# Drosophila melanogaster Nepl3 (LD31822p)

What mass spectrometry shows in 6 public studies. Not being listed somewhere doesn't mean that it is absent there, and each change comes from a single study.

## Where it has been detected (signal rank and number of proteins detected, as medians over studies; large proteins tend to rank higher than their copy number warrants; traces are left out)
- S2 cells | no. 660 of 1400 (1 study)
- S2 cells (Drosophila melanogaster with Cricket paralysis virus) | no. 670 of 1400 (1 study)
- S2R+ cells | no. 1500 of 4200 (1 study)
- prepupa | no. 2100 of 6900 (1 study)
- larva | no. 2500 of 5100 (2 studies, 2200 to 2700)

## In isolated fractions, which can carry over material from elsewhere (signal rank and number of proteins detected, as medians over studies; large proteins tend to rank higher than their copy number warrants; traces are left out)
- S2 cells, lipid droplets | no. 680 of 4100 (1 study)

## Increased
- wing imaginal discs of third-instar larvae of Drosophila melanogaster; RpS3 heterozygous mutant vs wild type: 3.5x (n=3)

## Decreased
- wing imaginal discs of third-instar larvae of Drosophila melanogaster; additional heterozygous Xrp1 M2-73 mutation vs RpS3 heterozygous mutant alone: 2x (n=3)